**RBBP4 Histone-binding protein RBBP4, Sus scrofa**

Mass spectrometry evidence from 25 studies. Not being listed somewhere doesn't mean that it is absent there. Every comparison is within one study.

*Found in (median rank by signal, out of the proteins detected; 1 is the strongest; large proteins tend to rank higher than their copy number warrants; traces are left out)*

peripheral blood mononuclear cells | #380 of 2800 (1 study)
oocytes | #320 of 1700 (1 study)
endometrium | #610 of 5100 (1 study)
pancreatic ductal organoids | #820 of 8300 (1 study)
lung | #680 of 4200 (2 studies, 440 to 920)
airway leukocytes | #520 of 2400 (1 study)
lung lower lobe | #660 of 3200 (1 study)
lung upper lobe | #670 of 2900 (1 study)
lung | #680 of 2800 (2 studies, 380 to 980)
breast | #610 of 2200 (1 study)
IPEC-J2 cells | #620 of 2000 (1 study)
IPEC-J2 cells (Sus scrofa with Salmonella enterica) | #620 of 2100 (1 study)
liver | #1100 of 5600 (1 study)
pancreas | #1200 of 6500 (2 studies, 580 to 1800)
ileum | #880 of 3300 (1 study)
stomach fundus | #840 of 2400 (1 study)
duodenum | #1100 of 3500 (1 study)
jejunum (Sus scrofa domesticus with Porcine epidemic diarrhea virus) | #690 of 1300 (1 study)
glomerulus | #720 of 1400 (1 study)
kidney | #1200 of 3300 (1 study)
cecum | #1300 of 3500 (1 study)
left ventricle | #1600 of 5000 (1 study)
left atrium | #1700 of 5200 (1 study)
right atrium | #1700 of 5200 (1 study)
stomach pylorus | #1300 of 3000 (1 study)
distal colon | #1400 of 3200 (1 study)
artery | #1200 of 2100 (1 study)
caudate nucleus | #1800 of 5100 (1 study)
right ventricle | #1800 of 5000 (1 study)
skeletal muscle | #1400 of 3000 (1 study)
cerebral cortex | #2000 of 4600 (1 study)
proximal colon | #1700 of 3500 (1 study)
jejunum | #1800 of 3500 (1 study)
heart left ventricle | #2000 of 3500 (1 study)
heart | #1600 of 2400 (1 study)
granulosa cells | #2400 of 4300 (1 study)
anterior pituitary cells | #3800 of 6400 (1 study)